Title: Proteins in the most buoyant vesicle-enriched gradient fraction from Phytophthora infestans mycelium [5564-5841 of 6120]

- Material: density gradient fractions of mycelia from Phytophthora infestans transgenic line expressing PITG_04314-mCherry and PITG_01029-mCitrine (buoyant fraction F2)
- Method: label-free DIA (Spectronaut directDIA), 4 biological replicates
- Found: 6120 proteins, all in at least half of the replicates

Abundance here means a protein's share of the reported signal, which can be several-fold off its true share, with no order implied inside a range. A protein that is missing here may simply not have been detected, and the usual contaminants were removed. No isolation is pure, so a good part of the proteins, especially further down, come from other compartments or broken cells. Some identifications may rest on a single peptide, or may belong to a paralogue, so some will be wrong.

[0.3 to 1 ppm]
conserved hypothetical protein (PITG_00047) [transcript=PITG_00047-t26_1]; sporangia induced predicted protein (PITG_00121) [transcript=PITG_00121-t26_1]; conserved hypothetical protein (PITG_00192) [transcript=PITG_00192-t26_1]; hypothetical protein (PITG_00292) [transcript=PITG_00292-t26_1]; conserved hypothetical protein (PITG_00383) [transcript=PITG_00383-t26_1]; conserved hypothetical protein (PITG_00424) [transcript=PITG_00424-t26_1]; conserved hypothetical protein (PITG_00463) [transcript=PITG_00463-t26_1]; ser/thr kinase (PITG_00464) [transcript=PITG_00464-t26_1]; conserved oligomeric Golgi complex subunit 8, putative (PITG_00529) [transcript=PITG_00529-t26_1]; isoamyl acetate-hydrolyzing esterase 1, putative (PITG_00706) [transcript=PITG_00706-t26_1]; conserved hypothetical protein (PITG_00792) [transcript=PITG_00792-t26_1]; nuclear transcription factor Y subunit, putative (PITG_00914) [transcript=PITG_00914-t26_1]; serine hydrolase (FSH1), putative (PITG_00984) [transcript=PITG_00984-t26_1]; conserved hypothetical protein (PITG_01440) [transcript=PITG_01440-t26_1]; transcription factor, putative (PITG_01579) [transcript=PITG_01579-t26_1]; conserved hypothetical protein (PITG_01655) [transcript=PITG_01655-t26_1].
dual specificity phosphatase, putative (PITG_01848) [transcript=PITG_01848-t26_1]; alpha (PITG_01869) [transcript=PITG_01869-t26_1]; deoxyribonuclease TATDN1-like protein (PITG_02040) [transcript=PITG_02040-t26_1]; conserved hypothetical protein (PITG_02723) [transcript=PITG_02723-t26_1]; patatin-like phospholipase, putative (PITG_02766) [transcript=PITG_02766-t26_1]; multiple inositol polyphosphate phosphatase, putative (PITG_02774) [transcript=PITG_02774-t26_1]; conserved hypothetical protein (PITG_03097) [transcript=PITG_03097-t26_1]; cleavage induced hypothetical protein (PITG_03346) [transcript=PITG_03346-t26_1]; conserved hypothetical protein (PITG_03369) [transcript=PITG_03369-t26_1]; protein kinase, putative (PITG_03513) [transcript=PITG_03513-t26_1]; conserved hypothetical protein (PITG_03771) [transcript=PITG_03771-t26_1]; kinesin-like protein (PITG_03872) [transcript=PITG_03872-t26_1]; conserved hypothetical protein (PITG_03950) [transcript=PITG_03950-t26_1]; conserved hypothetical protein (PITG_04111) [transcript=PITG_04111-t26_1]; RXLR effector family protein, putative (PITG_04276) [transcript=PITG_04276-t26_1]; peroxisome assembly factor, putative (PITG_04489) [transcript=PITG_04489-t26_1].
conserved hypothetical protein (PITG_04509) [transcript=PITG_04509-t26_1]; conserved hypothetical protein (PITG_04575) [transcript=PITG_04575-t26_1]; sestrin-like protein (PITG_04599) [transcript=PITG_04599-t26_1]; DNA ligase, putative (PITG_04614) [transcript=PITG_04614-t26_1]; folate-Biopterin Transporter (FBT) family (PITG_04844) [transcript=PITG_04844-t26_1]; conserved hypothetical protein (PITG_04860) [transcript=PITG_04860-t26_1]; conserved hypothetical protein (PITG_04919) [transcript=PITG_04919-t26_1]; protein kinase (PITG_04954) [transcript=PITG_04954-t26_1]; conserved hypothetical protein (PITG_05008) [transcript=PITG_05008-t26_1]; conserved hypothetical protein (PITG_05091) [transcript=PITG_05091-t26_1]; conserved hypothetical protein (PITG_05271) [transcript=PITG_05271-t26_1]; conserved hypothetical protein (PITG_05329) [transcript=PITG_05329-t26_1]; ATP-binding Cassette (ABC) Superfamily (PITG_05387) [transcript=PITG_05387-t26_1]; conserved hypothetical protein (PITG_05599) [transcript=PITG_05599-t26_1]; conserved hypothetical protein (PITG_05680) [transcript=PITG_05680-t26_1]; transmembrane protein, putative (PITG_05761) [transcript=PITG_05761-t26_1].
secreted RxLR effector peptide protein, putative (PITG_06099) [transcript=PITG_06099-t26_1]; conserved hypothetical protein (PITG_06289) [transcript=PITG_06289-t26_1]; DNA replication licensing factor MCM8 (PITG_06421) [transcript=PITG_06421-t26_1]; transient receptor potential Ca2 channel (TRP-CC) family protein (PITG_06491) [transcript=PITG_06491-t26_1]; exonuclease 1, putative (PITG_06545) [transcript=PITG_06545-t26_1]; cell division cycle protein 48 (PITG_06795) [transcript=PITG_06795-t26_1]; conserved hypothetical protein (PITG_06840) [transcript=PITG_06840-t26_1]; conserved hypothetical protein (PITG_07250) [transcript=PITG_07250-t26_1]; conserved hypothetical protein (PITG_07417) [transcript=PITG_07417-t26_1]; Drug/Metabolite Transporter (DMT) Superfamily (PITG_07855) [transcript=PITG_07855-t26_1]; conserved hypothetical protein (PITG_07959) [transcript=PITG_07959-t26_1]; queuine tRNA-ribosyltransferase domain-containing protein, putative (PITG_08157) [transcript=PITG_08157-t26_1]; conserved hypothetical protein (PITG_08822) [transcript=PITG_08822-t26_1]; double-strand-break repair protein rad21 (PITG_08953) [transcript=PITG_08953-t26_1]; calcium/calmodulin-dependent protein kinase, putative (PITG_09010) [transcript=PITG_09010-t26_1]; structural maintenance of chromosomes protein 6, putative (PITG_09270) [transcript=PITG_09270-t26_1].
conserved hypothetical protein (PITG_09277) [transcript=PITG_09277-t26_1]; transmembrane protein, putative (PITG_09678) [transcript=PITG_09678-t26_1]; conserved hypothetical protein (PITG_09962) [transcript=PITG_09962-t26_1]; conserved hypothetical protein (PITG_09978) [transcript=PITG_09978-t26_1]; DNA-dependent RNA polymerase, putative (PITG_10289) [transcript=PITG_10289-t26_1]; lactation elevated protein 1 (PITG_10492) [transcript=PITG_10492-t26_1]; carbohydrate-binding protein, putative (PITG_10701) [transcript=PITG_10701-t26_1]; secreted RxLR effector peptide protein, putative (PITG_10835) [transcript=PITG_10835-t26_1]; phosphatidylinositol kinase (PIK-I) (PITG_10935) [transcript=PITG_10935-t26_1]; hypothetical protein (PITG_11022) [transcript=PITG_11022-t26_1]; conserved hypothetical protein (PITG_11107) [transcript=PITG_11107-t26_1]; phospholipid-transporting ATPase, putative (PITG_11159) [transcript=PITG_11159-t26_1]; conserved hypothetical protein (PITG_11467) [transcript=PITG_11467-t26_1]; conserved hypothetical protein (PITG_11469) [transcript=PITG_11469-t26_1]; conserved hypothetical protein (PITG_11527) [transcript=PITG_11527-t26_1]; conserved hypothetical protein (PITG_11724) [transcript=PITG_11724-t26_1].
conserved hypothetical protein (PITG_11725) [transcript=PITG_11725-t26_1]; epoxide hydrolase, putative (PITG_11921) [transcript=PITG_11921-t26_1]; protease inhibitor Epi4 (PITG_12131) [transcript=PITG_12131-t26_1]; twinkle protein, putative (PITG_12166) [transcript=PITG_12166-t26_1]; conserved hypothetical protein (PITG_12350) [transcript=PITG_12350-t26_1]; conserved hypothetical protein (PITG_12587) [transcript=PITG_12587-t26_1]; conserved hypothetical protein (PITG_12662) [transcript=PITG_12662-t26_1]; fimbrin-like protein (PITG_13102) [transcript=PITG_13102-t26_1]; conserved hypothetical protein (PITG_13187) [transcript=PITG_13187-t26_1]; conserved hypothetical protein (PITG_13276) [transcript=PITG_13276-t26_1]; caltractin (PITG_13617) [transcript=PITG_13617-t26_1]; conserved hypothetical protein (PITG_13632) [transcript=PITG_13632-t26_1]; conserved hypothetical protein (PITG_13738) [transcript=PITG_13738-t26_1]; conserved hypothetical protein (PITG_13767) [transcript=PITG_13767-t26_1]; DEAD/DEAH box RNA helicase, putative (PITG_13976) [transcript=PITG_13976-t26_1]; mitogen-activated protein kinase, putative (PITG_14001) [transcript=PITG_14001-t26_1].
conserved hypothetical protein (PITG_14207) [transcript=PITG_14207-t26_1]; Amino Acid/Auxin Permease (AAAP) Family (PITG_14210) [transcript=PITG_14210-t26_1]; conserved hypothetical protein (PITG_14223) [transcript=PITG_14223-t26_1]; Poly(A) polymerase, putative (PITG_14239) [transcript=PITG_14239-t26_1]; sodium/potassium-transporting ATPase subunit alpha, putative (PITG_14384) [transcript=PITG_14384-t26_1]; choline-phosphate cytidylyltransferase B (PITG_14591) [transcript=PITG_14591-t26_1]; conserved hypothetical protein (PITG_14619) [transcript=PITG_14619-t26_1]; conserved hypothetical protein (PITG_14716) [transcript=PITG_14716-t26_1]; aldose 1-epimerase, putative (PITG_14720) [transcript=PITG_14720-t26_1]; pyridoxal phosphate phosphatase, putative (PITG_14976) [transcript=PITG_14976-t26_1]; protein kinase, putative (PITG_14992) [transcript=PITG_14992-t26_1]; conserved hypothetical protein (PITG_15138) [transcript=PITG_15138-t26_1]; conserved hypothetical protein (PITG_15153) [transcript=PITG_15153-t26_1]; Mitochondrial Carrier (MC) Family (PITG_15649) [transcript=PITG_15649-t26_1]; conserved hypothetical protein (PITG_15833) [transcript=PITG_15833-t26_1]; conserved hypothetical protein (PITG_15981) [transcript=PITG_15981-t26_1].
conserved hypothetical protein (PITG_16334) [transcript=PITG_16334-t26_1]; conserved hypothetical protein (PITG_16432) [transcript=PITG_16432-t26_1]; dynein light chain (PITG_16973) [transcript=PITG_16973-t26_1]; transmembrane protein, putative (PITG_17140) [transcript=PITG_17140-t26_1]; peptidyl-tRNA hydrolase, putative (PITG_17170) [transcript=PITG_17170-t26_1]; protein kinase (PITG_17494) [transcript=PITG_17494-t26_1]; conserved hypothetical protein (PITG_17772) [transcript=PITG_17772-t26_1]; RNA pseudouridine synthase, putative (PITG_17930) [transcript=PITG_17930-t26_1]; aminotransferase, putative (PITG_18327) [transcript=PITG_18327-t26_1]; conserved hypothetical protein (PITG_18329) [transcript=PITG_18329-t26_1]; conserved hypothetical protein (PITG_19107) [transcript=PITG_19107-t26_1]; conserved hypothetical protein (PITG_19113) [transcript=PITG_19113-t26_1]; conserved hypothetical protein (PITG_19299) [transcript=PITG_19299-t26_1]; conserved hypothetical protein (PITG_19310) [transcript=PITG_19310-t26_1]; protein kinase (PITG_19459) [transcript=PITG_19459-t26_1]; conserved hypothetical protein (PITG_19850) [transcript=PITG_19850-t26_1].
conserved hypothetical protein (PITG_19970) [transcript=PITG_19970-t26_1]; protein mago nashi (PITG_20194) [transcript=PITG_20194-t26_1]; transmembrane protein, putative (PITG_20306) [transcript=PITG_20306-t26_1]; conserved hypothetical protein (PITG_20331) [transcript=PITG_20331-t26_1]; conserved hypothetical protein (PITG_21272) [transcript=PITG_21272-t26_1]; UDP-N-acetylglucosamine transporter, putative (PITG_21644) [transcript=PITG_21644-t26_1].

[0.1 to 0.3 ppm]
conserved hypothetical protein (PITG_00031) [transcript=PITG_00031-t26_1]; N-acetylated-alpha-linked acidic dipeptidase-like protein (PITG_00273) [transcript=PITG_00273-t26_1]; conserved hypothetical protein (PITG_00421) [transcript=PITG_00421-t26_1]; conserved hypothetical protein (PITG_00555) [transcript=PITG_00555-t26_1]; conserved hypothetical protein (PITG_00576) [transcript=PITG_00576-t26_1]; conserved hypothetical protein (PITG_00659) [transcript=PITG_00659-t26_1]; conserved hypothetical protein (PITG_00795) [transcript=PITG_00795-t26_1]; protein kinase, putative (PITG_01002) [transcript=PITG_01002-t26_1]; glycoside hydrolase, putative (PITG_01391) [transcript=PITG_01391-t26_1].
myosin-like protein (PITG_01402) [transcript=PITG_01402-t26_1]; conserved hypothetical protein (PITG_01426) [transcript=PITG_01426-t26_1]; conserved hypothetical protein (PITG_01555) [transcript=PITG_01555-t26_1]; conserved hypothetical protein (PITG_01560) [transcript=PITG_01560-t26_1]; conserved hypothetical protein (PITG_01664) [transcript=PITG_01664-t26_1]; conserved hypothetical protein (PITG_01792) [transcript=PITG_01792-t26_1]; protein kinase, putative (PITG_01871) [transcript=PITG_01871-t26_1]; conserved hypothetical protein (PITG_01951) [transcript=PITG_01951-t26_1]; pre-mRNA-splicing factor cwc2, putative (PITG_02067) [transcript=PITG_02067-t26_1].
conserved hypothetical protein (PITG_02194) [transcript=PITG_02194-t26_1]; conserved hypothetical protein (PITG_02203) [transcript=PITG_02203-t26_1]; conserved hypothetical protein (PITG_02636) [transcript=PITG_02636-t26_1]; conserved hypothetical protein (PITG_02722) [transcript=PITG_02722-t26_1]; conserved hypothetical protein (PITG_02807) [transcript=PITG_02807-t26_1]; conserved hypothetical protein (PITG_02947) [transcript=PITG_02947-t26_1]; conserved hypothetical protein (PITG_03016) [transcript=PITG_03016-t26_1]; diacylglycerol acyltransferase, putative (PITG_03074) [transcript=PITG_03074-t26_1]; M96 mating-specific protein family (PITG_03120) [transcript=PITG_03120-t26_1].
conserved hypothetical protein (PITG_03225) [transcript=PITG_03225-t26_1]; conserved hypothetical protein (PITG_03397) [transcript=PITG_03397-t26_1]; conserved hypothetical protein (PITG_03521) [transcript=PITG_03521-t26_1]; conserved hypothetical protein (PITG_03619) [transcript=PITG_03619-t26_1]; conserved hypothetical protein (PITG_03621) [transcript=PITG_03621-t26_1]; conserved hypothetical protein (PITG_03714) [transcript=PITG_03714-t26_1]; 3'5'-cyclic nucleotide phosphodiesterase, putative (PITG_03830) [transcript=PITG_03830-t26_1]; conserved hypothetical protein (PITG_03973) [transcript=PITG_03973-t26_1]; conserved hypothetical protein (PITG_03997) [transcript=PITG_03997-t26_1].
conserved hypothetical protein (PITG_04405) [transcript=PITG_04405-t26_1]; CRN domain-containing protein-containing protein (PITG_04751) [transcript=PITG_04751-t26_1]; conserved hypothetical protein (PITG_04936) [transcript=PITG_04936-t26_1]; conserved hypothetical protein (PITG_04942) [transcript=PITG_04942-t26_1]; GTP-binding protein, putative (PITG_05056) [transcript=PITG_05056-t26_1]; protein tyrosine phosphatase type IVA protein 1 (PITG_05251) [transcript=PITG_05251-t26_1]; conserved hypothetical protein (PITG_05504) [transcript=PITG_05504-t26_1]; conserved hypothetical protein (PITG_05941) [transcript=PITG_05941-t26_1]; conserved hypothetical protein (PITG_06405) [transcript=PITG_06405-t26_1].
ubiquitin-conjugating enzyme E2, putative (PITG_06830) [transcript=PITG_06830-t26_1]; conserved hypothetical protein (PITG_06923) [transcript=PITG_06923-t26_1]; conserved hypothetical protein (PITG_06924) [transcript=PITG_06924-t26_1]; conserved hypothetical protein (PITG_06942) [transcript=PITG_06942-t26_1]; conserved hypothetical protein (PITG_07021) [transcript=PITG_07021-t26_1]; conserved hypothetical protein (PITG_07204) [transcript=PITG_07204-t26_1]; conserved hypothetical protein (PITG_07281) [transcript=PITG_07281-t26_1]; conserved hypothetical protein (PITG_07305) [transcript=PITG_07305-t26_1]; Folate-Biopterin Transporter (FBT) Family (PITG_07564) [transcript=PITG_07564-t26_1].
ATP-binding Cassette (ABC) superfamily (PITG_07714) [transcript=PITG_07714-t26_1]; conserved hypothetical protein (PITG_07825) [transcript=PITG_07825-t26_1]; glycylpeptide N-tetradecanoyltransferase 2 (PITG_07845) [transcript=PITG_07845-t26_1]; conserved hypothetical protein (PITG_07852) [transcript=PITG_07852-t26_1]; conserved hypothetical protein (PITG_08181) [transcript=PITG_08181-t26_1]; oxidoreductase family, putative (PITG_08679) [transcript=PITG_08679-t26_1]; demethylmenaquinone methyltransferase, putative (PITG_08766) [transcript=PITG_08766-t26_1]; conserved hypothetical protein (PITG_08770) [transcript=PITG_08770-t26_1]; conserved hypothetical protein (PITG_09253) [transcript=PITG_09253-t26_1].
bZIP transcription factor, putative (PITG_09279) [transcript=PITG_09279-t26_1]; conserved hypothetical protein (PITG_09426) [transcript=PITG_09426-t26_1]; pectin lyase, putative (PITG_09457) [transcript=PITG_09457-t26_1]; conserved hypothetical protein (PITG_09682) [transcript=PITG_09682-t26_1]; conserved hypothetical protein (PITG_09747) [transcript=PITG_09747-t26_1]; conserved hypothetical protein (PITG_09840) [transcript=PITG_09840-t26_1]; conserved hypothetical protein (PITG_10086) [transcript=PITG_10086-t26_1]; conserved hypothetical protein (PITG_10265) [transcript=PITG_10265-t26_1]; SCP-like extracellular protein (PITG_10429) [transcript=PITG_10429-t26_1].
secreted RxLR effector peptide protein, putative (PITG_10540) [transcript=PITG_10540-t26_1]; conserved hypothetical protein (PITG_10690) [transcript=PITG_10690-t26_1]; conserved hypothetical protein (PITG_10882) [transcript=PITG_10882-t26_1]; conserved hypothetical protein (PITG_10983) [transcript=PITG_10983-t26_1]; ATP-dependent helicase, putative (PITG_11038) [transcript=PITG_11038-t26_1]; conserved hypothetical protein (PITG_11081) [transcript=PITG_11081-t26_1]; peptidyl-prolyl cis-trans isomerase NIMA-interacting 1 (PITG_11123) [transcript=PITG_11123-t26_1]; conserved hypothetical protein (PITG_11183) [transcript=PITG_11183-t26_1]; conserved hypothetical protein (PITG_11195) [transcript=PITG_11195-t26_1].
conserved hypothetical protein (PITG_11234) [transcript=PITG_11234-t26_1]; conserved hypothetical protein (PITG_11586) [transcript=PITG_11586-t26_1]; conserved hypothetical protein (PITG_11621) [transcript=PITG_11621-t26_1]; conserved hypothetical protein (PITG_11799) [transcript=PITG_11799-t26_1]; conserved hypothetical protein (PITG_12107) [transcript=PITG_12107-t26_1]; cutinase, putative (PITG_12422) [transcript=PITG_12422-t26_1]; elicitin INF2A-like protein (PITG_12561) [transcript=PITG_12561-t26_1]; conserved hypothetical protein (PITG_12835) [transcript=PITG_12835-t26_1]; conserved hypothetical protein (PITG_13234) [transcript=PITG_13234-t26_1].
conserved hypothetical protein (PITG_13417) [transcript=PITG_13417-t26_1]; protein phosphatase 2C, putative (PITG_13444) [transcript=PITG_13444-t26_1]; elicitor-like transglutaminase, putative (PITG_13496) [transcript=PITG_13496-t26_1]; DNA excision repair protein ERCC-1 (PITG_13719) [transcript=PITG_13719-t26_1]; conserved hypothetical protein (PITG_13796) [transcript=PITG_13796-t26_1]; hypothetical protein (PITG_13807) [transcript=PITG_13807-t26_1]; conserved hypothetical protein (PITG_13898) [transcript=PITG_13898-t26_1]; conserved hypothetical protein (PITG_13910) [transcript=PITG_13910-t26_1]; SUMO protease, putative (PITG_13913) [transcript=PITG_13913-t26_1].
conserved hypothetical protein (PITG_13970) [transcript=PITG_13970-t26_1]; tRNA-dihydrouridine synthase, putative (PITG_14136) [transcript=PITG_14136-t26_1]; pirin (PITG_14405) [transcript=PITG_14405-t26_1]; conserved hypothetical protein (PITG_14439) [transcript=PITG_14439-t26_1]; conserved hypothetical protein (PITG_14484) [transcript=PITG_14484-t26_1]; calcium-dependent protein kinase, putative (PITG_14703) [transcript=PITG_14703-t26_1]; conserved hypothetical protein (PITG_14836) [transcript=PITG_14836-t26_1]; conserved hypothetical protein (PITG_15079) [transcript=PITG_15079-t26_1]; DNA mismatch repair protein mutS, putative (PITG_15309) [transcript=PITG_15309-t26_1].
SNF2 family helicase/ATPase and F-box protein, putative (PITG_15509) [transcript=PITG_15509-t26_1]; conserved hypothetical protein (PITG_15779) [transcript=PITG_15779-t26_1]; serine protease family S33, putative (PITG_15957) [transcript=PITG_15957-t26_1]; conserved hypothetical protein (PITG_16079) [transcript=PITG_16079-t26_1]; ubulin-tyrosine ligase-like protein (PITG_16210) [transcript=PITG_16210-t26_1]; conserved hypothetical protein (PITG_16299) [transcript=PITG_16299-t26_1]; vacuolar protein sorting-associated protein 53 (PITG_16314) [transcript=PITG_16314-t26_1]; conserved hypothetical protein (PITG_16364) [transcript=PITG_16364-t26_1]; isopentenyl pyrophosphate:dimethyllallyl pyrophosphate isomerase, putative (PITG_16665) [transcript=PITG_16665-t26_1].
conserved hypothetical protein (PITG_16723) [transcript=PITG_16723-t26_1]; conserved hypothetical protein (PITG_16727) [transcript=PITG_16727-t26_1]; Di-N-acetylchitobiase, putative (PITG_16794) [transcript=PITG_16794-t26_1]; endo-1,4-beta-xylanase, putative (PITG_17055) [transcript=PITG_17055-t26_1]; Voltage-gated Ion Channel (VIC) Superfamily (PITG_17081) [transcript=PITG_17081-t26_1]; conserved hypothetical protein (PITG_17353) [transcript=PITG_17353-t26_1]; conserved hypothetical protein (PITG_17724) [transcript=PITG_17724-t26_1]; conserved hypothetical protein (PITG_17950) [transcript=PITG_17950-t26_1]; conserved hypothetical protein (PITG_18044) [transcript=PITG_18044-t26_1].
conserved hypothetical protein (PITG_18258) [transcript=PITG_18258-t26_1]; conserved hypothetical protein (PITG_18275) [transcript=PITG_18275-t26_1]; beta-glucan synthesis-associated protein KRE6 (PITG_18356) [transcript=PITG_18356-t26_1]; conserved hypothetical protein (PITG_18442) [transcript=PITG_18442-t26_1]; tRNA-dihydrouridine synthase, putative (PITG_18867) [transcript=PITG_18867-t26_1]; vacuolar protein sorting-associated protein, putative (PITG_18894) [transcript=PITG_18894-t26_1]; HECT E3 ubiquitin ligase, putative (PITG_18977) [transcript=PITG_18977-t26_1]; Cation Diffusion Facilitator (CDF) Family (PITG_19056) [transcript=PITG_19056-t26_1]; conserved hypothetical protein (PITG_19612) [transcript=PITG_19612-t26_1].
conserved hypothetical protein (PITG_19859) [transcript=PITG_19859-t26_1]; conserved hypothetical protein (PITG_19956) [transcript=PITG_19956-t26_1]; conserved hypothetical protein (PITG_20138) [transcript=PITG_20138-t26_1]; conserved hypothetical protein (PITG_20522) [transcript=PITG_20522-t26_1]; Folate-Biopterin Transporter (FBT) Family (PITG_21150) [transcript=PITG_21150-t26_1]; conserved hypothetical protein (PITG_21502) [transcript=PITG_21502-t26_1]; conserved hypothetical protein (PITG_21520) [transcript=PITG_21520-t26_1]; conserved hypothetical protein (PITG_21842) [transcript=PITG_21842-t26_1]; conserved hypothetical protein (PITG_21929) [transcript=PITG_21929-t26_1].